Title: nuoM (NADH-ubiquinone oxidoreductase, chain M) in Bordetella pertussis

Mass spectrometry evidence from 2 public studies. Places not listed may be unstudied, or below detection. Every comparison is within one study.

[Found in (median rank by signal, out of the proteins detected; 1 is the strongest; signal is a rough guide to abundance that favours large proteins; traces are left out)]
cultured cells: #1100 of 2300 (1 study)

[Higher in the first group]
hfq deletion vs wild type, both in iron-replete medium, in Bordetella pertussis Tohama I cultured in Steiner-Scholte medium: quantified only in hfq mutant iron-replete (n=4)
hfq deletion vs wild type, both in iron-depleted medium, in Bordetella pertussis Tohama I cultured in Steiner-Scholte medium: quantified only in hfq mutant iron-depleted (n=4)